Title: Coenzyme A and short-chain acyl-CoAs in liver of high-fat/high-sucrose-fed rats given a control GalNAc-siRNA

Male obese-prone Sprague Dawley rats fed a high-fat, high-sucrose diet received a hepatocyte-targeted GalNAc-siRNA with a non-targeting sequence. Liver was frozen in liquid nitrogen within minutes and extracted in perchloric acid, and free coenzyme A and short-chain acyl-CoAs were quantified.

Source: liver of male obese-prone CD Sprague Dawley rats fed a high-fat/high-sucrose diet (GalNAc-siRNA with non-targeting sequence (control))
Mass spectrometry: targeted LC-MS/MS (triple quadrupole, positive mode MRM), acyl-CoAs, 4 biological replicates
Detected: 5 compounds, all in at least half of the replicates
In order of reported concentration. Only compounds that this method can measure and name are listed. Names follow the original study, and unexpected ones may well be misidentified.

Coenzyme A
Acetyl-CoA
Malonyl-CoA
Propionyl-CoA
Butyryl-CoA

Free CoA is the largest share, followed by acetyl-CoA. Malonyl-CoA, propionyl-CoA and butyryl-CoA are minor species.